**Homo sapiens PRDM2 – PR domain zinc finger protein 2**

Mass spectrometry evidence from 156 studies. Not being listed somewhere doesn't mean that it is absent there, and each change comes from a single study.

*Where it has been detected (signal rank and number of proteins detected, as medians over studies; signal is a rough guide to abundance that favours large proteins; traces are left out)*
  transplanted colon organoids  rank 880 of 4700 (1 study)
  RC-K8 cells  rank 1200 of 7800 (1 study)
  colon organoids  rank 1200 of 7500 (1 study)
  colon goblet cells  rank 1200 of 6800 (1 study)
  OCI-Ly1 cells  rank 1800 of 7900 (1 study)
  KM12SM cells  rank 1700 of 6700 (1 study)
  iPSC-derived neuronal cells  rank 1900 of 7600 (1 study)
  D283 Med cells  rank 2200 of 9600 (1 study)
  iPSC-derived neural cells  rank 2100 of 8300 (1 study)
  skull  rank 1900 of 5100 (1 study)
  vertebra  rank 2000 of 5700 (1 study)
  fibroblasts (Homo sapiens with Human betaherpesvirus 5)  rank 2300 of 6900 (1 study)
  JJN-3 cells  rank 2600 of 8400 (1 study)
  Huh7 cells (Homo sapiens with Severe acute respiratory syndrome coronavirus 2)  rank 2500 of 7600 (1 study)
  293T cells (Homo sapiens with Severe acute respiratory syndrome coronavirus 2)  rank 2600 of 7600 (1 study)
  293T cells  rank 2600 of 7600 (1 study)
  NCI-H929 cells  rank 2800 of 8500 (1 study)
  K029A cells  rank 2600 of 6600 (1 study)
  Flp-In T-REx 293 cells  rank 2900 of 8300 (1 study)
  MDA-MB-468 cells  rank 3500 of 11000 (1 study)
  KYSE-270 cells  rank 3200 of 8300 (1 study)
  SW620 cells  rank 3000 of 6800 (1 study)
  iPSC-derived retinal pigment epithelium  rank 3300 of 7600 (1 study)
  SK-MEL-28 cells  rank 3900 of 11000 (1 study)
  Huh7 cells  rank 3400 of 7600 (3 studies, 2700 to 4100)
  SEM cells  rank 3600 of 8100 (1 study)
  U937 cells  rank 3400 of 6800 (2 studies, 2300 to 4400)
  germinal vesicle oocytes  rank 3200 of 6000 (1 study)
  iPSC-derived neurons  rank 3600 of 7400 (2 studies, 2800 to 4400)
  Merkel cell carcinoma xenograft tumor (Homo sapiens with Mus musculus)  rank 4300 of 11000 (1 study)
  K562 cells  rank 3700 of 7700 (7 studies, 2600 to 5200)
  NALM-6 cells  rank 3800 of 8100 (1 study)
  blastocyst  rank 3200 of 5800 (1 study)
  BT-20 cells  rank 3900 of 8100 (1 study)
  pelvis  rank 3200 of 5400 (1 study)
  KBM-7 cells  rank 3800 of 7500 (1 study)
  induced neurons  rank 3900 of 8100 (2 studies, 1500 to 6300)
  fibroblasts  rank 3700 of 7000 (2 studies, 3300 to 4100)
  mesenchymal stem cells  rank 3600 of 6300 (1 study)
  CD4+ T cells  rank 4100 of 7700 (1 study)
  HAP1 cells  rank 4000 of 7200 (2 studies, 3400 to 4600)
  astrocytes  rank 3600 of 5600 (1 study)
  fibroblasts (Homo sapiens with Murine respirovirus)  rank 4100 of 7300 (1 study)
  THP-1 macrophages  rank 4000 of 7100 (1 study)
  HEL92.1.7 cells  rank 3700 of 5800 (1 study)
  KCNR cells  rank 4500 of 8700 (1 study)
  HFFF-TERT fibroblasts (Homo sapiens with Human betaherpesvirus 5)  rank 4100 of 7000 (2 studies, 3300 to 4900)
  RKO cells  rank 3800 of 5900 (1 study)
  MM.1S cells  rank 4100 of 6900 (4 studies, 890 to 5700)
  SUM159PT cells  rank 4100 of 6800 (2 studies, 3500 to 4600)
  HaCaT cells (Homo sapiens with Human alphaherpesvirus 1)  rank 4100 of 6600 (1 study)
  BT-474 cells  rank 3800 of 5600 (1 study)
  osteosarcoma cells  rank 4200 of 7100 (1 study)
  UT-7 cells  rank 3900 of 5900 (1 study)
  HaCaT cells  rank 4100 of 6600 (1 study)
  JeKo-1 cells  rank 3800 of 5500 (1 study)
  HFFF2 cells (Homo sapiens with Human betaherpesvirus 5)  rank 4200 of 6800 (1 study)
  BT-549 cells  rank 4400 of 7500 (1 study)
  1321N1 cells  rank 5300 of 11000 (1 study)
  prostate cancer cells  rank 4700 of 8400 (2 studies, 3300 to 6000)
  THP-1 cells  rank 4000 of 6000 (2 studies, 3800 to 4100)
  astrocytes (Homo sapiens with Human immunodeficiency virus 1 with Severe acute respiratory syndrome coronavirus 2)  rank 3900 of 5600 (1 study)
  U1 cells (Homo sapiens with Human immunodeficiency virus 1)  rank 4200 of 6400 (1 study)
  THP-1 macrophages (Homo sapiens with Vaccinia virus)  rank 4500 of 7200 (1 study)
  HEK293 cells  rank 4500 of 7400 (8 studies, middle half 3800 to 4800)
  OV231 cells  rank 4500 of 7200 (1 study)
  TIG-3 cells  rank 4300 of 6700 (1 study)
  MCF7 and T47D cells  rank 4600 of 7400 (1 study)
  giant cell tumor of bone cells  rank 4500 of 7000 (1 study)
  SH-SY5Y cells  rank 5200 of 9400 (5 studies, 1000 to 6600)
  OVCAR-3 cells  rank 5000 of 8700 (2 studies, 3900 to 6100)
  pericytes  rank 4400 of 6500 (1 study)
  Ewing sarcoma cells  rank 4600 of 7300 (1 study)
  HEK293T cells  rank 4500 of 7100 (4 studies, 3600 to 4900)
  Calu-3 cells  rank 4600 of 7400 (1 study)
  iPSC-derived cardiomyocytes  rank 5700 of 11000 (1 study)
  tumor  rank 4300 of 6200 (1 study)
  MEL202 R625G-DEG cells  rank 4900 of 7900 (1 study)
  Caco-2 cells (Homo sapiens with Severe acute respiratory syndrome coronavirus 2)  rank 4700 of 7400 (1 study)
  embryoid bodies  rank 4700 of 7200 (1 study)
  MCF7 cells  rank 5000 of 8100 (4 studies, 300 to 5600)
  iPSC-derived microglia  rank 4500 of 6500 (1 study)
  N/TERT-1 keratinocytes  rank 4600 of 6900 (1 study)
  GAMG cells  rank 4500 of 6600 (1 study)
  SNU-C5 cells  rank 5000 of 8000 (1 study)
  SNU-C5 cells (Homo sapiens with Escherichia coli)  rank 5300 of 9100 (1 study)
  Caco-2 cells  rank 4800 of 7400 (1 study)
  Jurkat cells  rank 4900 of 7700 (3 studies, 4100 to 5900)
  medulloblastoma  rank 5100 of 8200 (1 study)
  medulloblastoma tumor  rank 5200 of 8300 (1 study)
  HT-1080 cells  rank 5300 of 8900 (1 study)
  MAST109 cells  rank 5300 of 8700 (1 study)
  Calu-3 cells (Homo sapiens with Severe acute respiratory syndrome coronavirus 2)  rank 4900 of 7400 (1 study)
  LPS141 cells  rank 5300 of 8200 (1 study)
  U2OS cells  rank 5500 of 8700 (3 studies, 4900 to 6300)
  foreskin fibroblasts  rank 5500 of 8800 (1 study)
  MD55A3 cells  rank 5200 of 7700 (1 study)
  Mast97 cells  rank 5500 of 8700 (1 study)
  A549 cells (Homo sapiens with Influenza A virus)  rank 5500 of 8600 (1 study)
  kidney tubular epithelial cells  rank 5700 of 9200 (1 study)
  LS180 cells  rank 6300 of 11000 (1 study)
  HCT116 cells  rank 6300 of 11000 (1 study)
  embryonic stem cells  rank 5900 of 9200 (2 studies, 5600 to 6100)
  BLM cells  rank 5400 of 7700 (1 study)
  NCI-H660 cells  rank 6000 of 9500 (1 study)
  ARPE-19 cells  rank 5700 of 8300 (1 study)
  kidney endothelial cells  rank 5900 of 8500 (1 study)
  aortic endothelial cells  rank 6000 of 8600 (1 study)

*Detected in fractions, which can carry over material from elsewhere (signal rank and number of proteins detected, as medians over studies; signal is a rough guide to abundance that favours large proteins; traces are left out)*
  Huh7 cells, nucleus  rank 330 of 4200 (1 study)
  RPE1 cells, chromatin  rank 1000 of 4600 (1 study)
  HEK293 cells, chromatin  rank 1100 of 4500 (1 study)

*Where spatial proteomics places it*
  nucleus  NCI-H1568 cells, NCI-H1975 cells, NCI-H2009 cells, NCI-H727 cells, HEK293 cells, iNeurons
  nucleus, including speckles  HCC827 cells, NCI-H322 cells

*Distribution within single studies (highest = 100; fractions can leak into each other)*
  bone cancer cell lines 100, autonomic ganglia cancer cell lines 83, upper aerodigestive tract cancer cell lines 79, esophagus cancer cell lines 77, down to pleura cancer cell lines 33
  COG-LL-402h cells 100, Kasumi-10 cells 97, 380 cells 95, COG-LL-319h cells 91, down to MOLT-3 cells 44
  KYSE-270 cells 100, SU.86.86 cells 9, TT cells 7, COR-L24 cells 4
  fractions of neural stem cells: nucleus 100, whole 11, cytosol 8

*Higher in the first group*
  CR-1-31-B (10 nM, 36 h) vs DMSO, in human A375 melanoma cells: 2x (n=4)
  cortical organoids (IDMA medium) vs undifferentiated iPSCs, in 10-week cortical organoids differentiated from human induced pluripotent stem cells vs human induced pluripotent stem cells (UCLiOO017-A-1 line): quantified only in IDMA organoid (n=3)
  embryoid bodies vs iPSCs, in embryoid bodies differentiated from human hi12 iPSCs vs human hi12 induced pluripotent stem cells: 2.2x (n=3)
  embryoid body differentiation vs undifferentiated stem cells, in embryoid bodies differentiated from human H9 embryonic stem cells vs human H9 embryonic stem cells: 1.6x (n=3)
  embryoid body differentiation vs undifferentiated stem cells, in embryoid bodies differentiated from human HS980 embryonic stem cells vs human HS980 embryonic stem cells: 1.5x (n=3)
  L444P GCase overexpression vs empty vector, in human Flp-In T-REx HEK293 cells inducibly expressing V5-FLAG-tagged GCase or empty vector: 1.3x (n=2)
  chronic heat stress 39 °C for 1 day vs 37 °C, wild type, in human HEK293T cells: 2.3x (n=3)
  cPDS vs untreated, in human HEK293T cells: 2.4x (n=5)
  25 µM mitragynine (24 h) vs DMSO vehicle, in human HT-29 colorectal adenocarcinoma cells: 1.7x (n=5)
  50 µM mitragynine (24 h) vs DMSO vehicle, in human HT-29 colorectal adenocarcinoma cells: 2.7x (n=5)
  day 7 of neuronal induction vs undifferentiated iPSCs, in human iPSC-derived cells carrying doxycycline-inducible NGN2, cultured feeder-free: 4.1x (n=3)
  day 14 of neuronal induction vs undifferentiated iPSCs, in human iPSC-derived cells carrying doxycycline-inducible NGN2, cultured feeder-free: 3.2x (n=3)
  passage 0 vs day 17 of differentiation, in human induced pluripotent stem cells differentiated into keratinocytes in culture: 1.5x (n=5)
  day 5 vs day 3 of doxycycline-induced NGN3 differentiation, in human NGN3-inducible iPSC-derived neurons (NGN3m line) differentiated in culture: 2.1x (n=3)
  day 4 of differentiation vs day 0 iPSCs, in human Ff-I01 iPSCs differentiated into hepatocyte-like cells in 2D culture: 3.1x (n=2)
  day 7 of differentiation vs day 0 iPSCs, in human Ff-I01 iPSCs differentiated into hepatocyte-like cells in 2D culture: 4.1x (n=3)
  day 9 of differentiation vs day 0 iPSCs, in human Ff-I01 iPSCs differentiated into hepatocyte-like cells in 2D culture: 4.1x (n=3)
  day 11 of differentiation vs day 0 iPSCs, in human Ff-I01 iPSCs differentiated into hepatocyte-like cells in 2D culture: 3.9x (n=3); this study has 3 more such comparisons
  TGF-β1 (10 days) vs untreated, in human MCF10A cells: 1.6x (n=2)
  5 uM brequinar (24 h) vs DMSO, in human PaTu-8988T pancreatic cancer cells: 1.9x (n=3)
  differentiated vs undifferentiated, wild type, in human SH-SY5Y neuroblastoma cells: 2.8x (n=3)
  7 days after wounding vs 1 day after wounding, in full-thickness skin biopsies from leg wounds of healthy older adults: 1.4x (n=14)
  2% DMSO vs N2B27 medium without DMSO, in human naive pluripotent stem cells differentiated in 2D culture toward trophectoderm: 1.7x

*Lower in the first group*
  SARS-CoV-2 infection vs mock, in primary human brain astrocytes cultured from healthy cortical tissue: 1.5x (n=3)
  EBV infection (2 days) vs uninfected, in primary B cells isolated from human peripheral blood and cultured: 1.5x (n=3)
  EBV infection (4 days) vs uninfected, in primary B cells isolated from human peripheral blood and cultured: 2.6x (n=3)
  EBV infection (7 days) vs uninfected, in primary B cells isolated from human peripheral blood and cultured: 2.5x (n=3)
  EBV infection (14 days) vs uninfected, in primary B cells isolated from human peripheral blood and cultured: 2.4x (n=3)
  EBV infection (28 days) vs uninfected, in primary B cells isolated from human peripheral blood and cultured: 2.4x (n=3)
  NDUFB10 knockout vs wild type, in human HEK293T cells: quantified only in wild type (n=3)
  diclofenac plus interleukin-6 vs interleukin-6 alone, in human HepG2 hepatoma cells: 1.7x (n=3)
  palbociclib (7 days) vs DMSO, in serum-containing medium, in human MDA-MB-231 breast cancer cells: 1.6x (n=2)
  palbociclib (7 days) vs DMSO, serum-free medium for the last 24 h, in human MDA-MB-231 breast cancer cells: 1.5x (n=3)
  DOT1L inhibitor plus EZH2 inhibitor vs DMSO, in human OCI-Ly18 diffuse large B cell lymphoma cells: 1.5x (n=4)
  wheldone (1 µM, 24 h) vs DMSO, in human OV231 ovarian cancer cells: 1.6x (n=3)
  SW620 vs SW480 cells, in human SW620 colorectal adenocarcinoma cells vs human SW480 colorectal adenocarcinoma cells: 1.4x (n=3)
  DON vs untreated, in human U1 promonocytic cells latently infected with HIV-1: 1.3x (n=3)
  DON plus prostratin vs untreated, in human U1 promonocytic cells latently infected with HIV-1: 1.5x (n=3)
  DON vs untreated, in human U937 promonocytic cells: 1.3x (n=3)
  DON plus prostratin vs untreated, in human U937 promonocytic cells: 1.3x (n=3)
  TA shRNA knockdown vs no knockdown, both with doxycycline for 9 days, in human WaGa Merkel cell carcinoma cells: 1.5x (n=3)

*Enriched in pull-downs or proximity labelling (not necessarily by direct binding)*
  BirA*-CAPAM pull-down vs BirA* alone, in streptavidin BioID pull-downs from human HEK293 T-REx Flp-In cells: 2.3x (n=3)
  BirA*-CAPAM pull-down vs NLS-BirA*, in streptavidin BioID pull-downs from human HEK293 T-REx Flp-In cells: 2.1x (n=3)
  IQGAP3 promoter region 1 DNA pull-down vs control pull-down, in biotinylated DNA pull-downs from nuclear extracts of human glioblastoma stem cells: quantified only in promoter region 1 (n=2)
  IQGAP3 promoter region 2 DNA pull-down vs control pull-down, in biotinylated DNA pull-downs from nuclear extracts of human glioblastoma stem cells: quantified only in promoter region 2 (n=2)
  GFP-LSD1 pull-down vs control pull-down, in anti-GFP pull-downs from nuclear extracts of human K562 cells: 6.2x (n=3)
  EZH2 ProtA-TurboID vs IgG control, after DMSO, in human NCI-H69 small cell lung cancer cells: 2.7x (n=3)
  TurboID-Δ133p53α pull-down vs TurboID alone, in streptavidin pull-downs from human U2OS Flp-In T-REx cells expressing TurboID fusions, induced with tetracycline for 24 h: 2.4x (n=3)
  H3K9me3-targeted ProtA-Turbo vs IgG-targeted control, in streptavidin pull-downs after antibody-targeted ProtA-Turbo biotinylation in human U937 cells: 4.3x (n=3)

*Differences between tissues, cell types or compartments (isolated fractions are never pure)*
  nucleus vs cytosol, resting cells, in Homo sapiens CD4+ T cells: 5.5x higher (n=3)
  cultured fibroblasts vs cultured keratinocytes, in Homo sapiens: 9.9x higher (n=5)
  nuclear vs cytoplasmic fraction, mock-infected, in Homo sapiens foreskin fibroblasts: quantified only in Nucleus mock (n=3)
  nuclear fraction vs cytoplasmic fraction, in Homo sapiens HEK293F cells: quantified only in nucleus input (n=4)
  nucleus vs whole cell input, in human neural stem cells: 7.4x higher (n=4)
  nucleus vs cytosol, in human neural stem cells: 12x higher (n=4)
  skull vs pelvis, in Homo sapiens: 1.5x higher (n=15)

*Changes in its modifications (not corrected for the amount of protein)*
  K1625 acetylation (Q13029): MS-275 (3 µM, 24 h) vs untreated, in human HAP1 cells: 2.3x higher (n=3)
  K690 acetylation (Q13029): MS-275 (3 µM, 6 h) vs untreated, in human HAP1 cells: 1.5x higher (n=3)
  K690 acetylation (Q13029): MS-275 (3 µM, 24 h) vs untreated, in human HAP1 cells: 4x higher (n=3)
  K690 acetylation (Q13029): HDAC2 knockout with catalytically inactive HDAC2 vs wild type, in human HAP1 cells: 1.9x higher (n=3)
  K690 acetylation (Q13029): HDAC3 knockout with catalytically inactive HDAC3 vs wild type, in human HAP1 cells: 1.6x higher (n=3)
  K879 acetylation (Q13029): MS-275 (3 µM, 24 h) vs untreated, in human HAP1 cells: 1.3x higher (n=3)
  K879 acetylation (Q13029): HDAC3 knockout with catalytically inactive HDAC3 vs wild type, in human HAP1 cells: 1.6x higher (n=3)
  S1359 phosphorylation (Q13029): 30 min anti-IgM stimulation vs unstimulated, both with DMSO solvent, in human BL-2 Burkitt lymphoma cells: 2.3x lower (n=2)
  S1484 phosphorylation (Q13029): 500 nM HSND80 (24 h) vs DMSO, in human MDA-MB-231 breast cancer cells: 2.2x lower (n=4)
  S1484 phosphorylation (Q13029): z-VAD-FMK added to carfilzomib vs carfilzomib alone, in human MM.1S multiple myeloma cells: 2.5x higher (n=3)
  S1501 phosphorylation (Q13029): 4 days vs 0 min of differentiation, in human pluripotent stem cells differentiating into cerebral organoids: 1.8x higher (n=4)
  S1501 phosphorylation (Q13029): 8 days vs 0 min of differentiation, in human pluripotent stem cells differentiating into cerebral organoids: 1.8x higher (n=4)
  S1618 phosphorylation (Q13029): SCF (8 min) vs untreated, in human skin-derived mast cells cultured from skin: 2x lower (n=3)
  S1618 phosphorylation (Q13029): SCF (8 min) vs untreated, in human skin-derived mast cells cultured from foreskin tissue: 2x lower (n=3)
  S421 phosphorylation (Q13029): 30 min anti-IgM stimulation vs unstimulated, both with DMSO solvent, in human BL-2 Burkitt lymphoma cells: 1.7x higher (n=2)
  S421 phosphorylation (Q13029): 10% serum (10 min) vs untreated, in human BT-474 cells: 4.3x higher (n=4)
  S421 phosphorylation (Q13029): 10% serum (10 min) vs untreated, in human cardiac myocytes (HCM) in culture: 3.8x higher (n=4)
  S421 phosphorylation (Q13029): 10% serum (10 min) vs untreated, in human DLD-1 cells: 11x higher (n=4)
  S421 phosphorylation (Q13029): 10% serum (10 min) vs untreated, in human HaCaT cells: 31x higher (n=4)
  S421 phosphorylation (Q13029): glucagon vs vehicle, in human hepatocellular carcinoma cells, phosphopeptide-enriched: 3.3x higher (n=4)
  S421 phosphorylation (Q13029): 10% serum (10 min) vs untreated, in human HepG2 cells: 4.7x higher (n=4)
  S421 phosphorylation (Q13029): 10% serum (10 min) vs untreated, in human MIA PaCa-2 cells: 2.5x higher (n=4)
  S421 phosphorylation (Q13029): 10% serum (10 min) vs untreated, in human ML-1 cells: 2.7x higher (n=4)
  S421 phosphorylation (Q13029): vvDD-IL2 vaccinia virus infection vs mock, in human PANC-1 pancreatic carcinoma cells: 1.6x higher (n=4)
  S421 phosphorylation (Q13029): LB-100 (4 µM, 12 h) vs untreated, in human SW-480 colorectal adenocarcinoma cells: 3.8x higher (n=4)
  S643 phosphorylation (Q13029): SARS-CoV-2 infection (24 h) vs mock, in human A549-ACE2 cells: 2x lower (n=3)
  S643 phosphorylation (Q13029): kinase-dead DYRK1A(K188R)-SFB vs wild-type DYRK1A-SFB overexpression, in human RPE-1 retinal pigment epithelial cells: 1.4x lower (n=4)
  S643 phosphorylation (Q13029): 4 days vs 0 min of differentiation, in human pluripotent stem cells differentiating into cerebral organoids: 2.2x higher (n=4)
  S643 phosphorylation (Q13029): 8 days vs 0 min of differentiation, in human pluripotent stem cells differentiating into cerebral organoids: 2.7x higher (n=4)
  S643 phosphorylation (Q13029): LB-100 (4 µM, 12 h) vs untreated, in human SW-480 colorectal adenocarcinoma cells: 1.6x lower (n=4)
  S739 phosphorylation (Q13029): 10% serum (10 min) vs untreated, in human cardiac myocytes (HCM) in culture: 5.9x lower (n=4)
  S739 phosphorylation (Q13029): 10% serum (10 min) vs untreated, in human HaCaT cells: 1.8x lower (n=4)
  S739 phosphorylation (Q13029): cisplatin for 24 h vs untreated, V5-CT45 cells, in human OVCAR5 ovarian cancer cells: 2.4x higher (n=4)
  S742 phosphorylation (Q13029): 10% serum (10 min) vs untreated, in human HepG2 cells: 120x higher (n=4)
  S742 phosphorylation (Q13029): GLP-1 (100 nM) vs buffer with 10 mM glucose, in human pancreatic islets from an organ donor: 6.7x higher (n=4)
  S743 phosphorylation (Q13029): 10% serum (10 min) vs untreated, in human BT-474 cells: 5.6x lower (n=4)
  S743 phosphorylation (Q13029): 10% serum (10 min) vs untreated, in human DLD-1 cells: 98x lower (n=4)
  S747 phosphorylation (Q13029): DYRK1A(WT)-SFB overexpression vs parental, in human RPE-1 retinal pigment epithelial cells: 1.9x lower (n=4)
  S747 phosphorylation (Q13029): kinase-dead DYRK1A(K188R)-SFB vs wild-type DYRK1A-SFB overexpression, in human RPE-1 retinal pigment epithelial cells: 1.4x higher (n=4)
  S796 phosphorylation (Q13029): DYRK1B-SFB overexpression (doxycycline, 36 h) vs DYRK1B control line, in human RPE1 epithelial cells: 1.3x lower (n=2)
  S858 phosphorylation (Q13029): vvDD-IL2 vaccinia virus infection vs mock, in human PANC-1 pancreatic carcinoma cells: 1.3x higher (n=4)
  T737 phosphorylation (Q13029): 30 min anti-IgM stimulation vs unstimulated, both with DMSO solvent, in human BL-2 Burkitt lymphoma cells: 1.7x lower (n=2)